PE O-20:2_20:4

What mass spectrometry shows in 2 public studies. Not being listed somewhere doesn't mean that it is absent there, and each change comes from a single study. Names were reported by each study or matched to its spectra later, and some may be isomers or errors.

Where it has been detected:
• whole body (Haemonchus contortus) — 1 study
• CD8+ T cells (Mus musculus) — 1 study

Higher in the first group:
• phosphoethanolamine (1 day) vs control medium — activated OT-I CD8+ T cells from mice expanded in culture — 3.8x (n=5)
• phosphoethanolamine (3 days) vs control medium — activated OT-I CD8+ T cells from mice expanded in culture — 2.2x (n=5)
• phosphoethanolamine (5 days) vs control medium — activated OT-I CD8+ T cells from mice expanded in culture — 3.7x (n=5)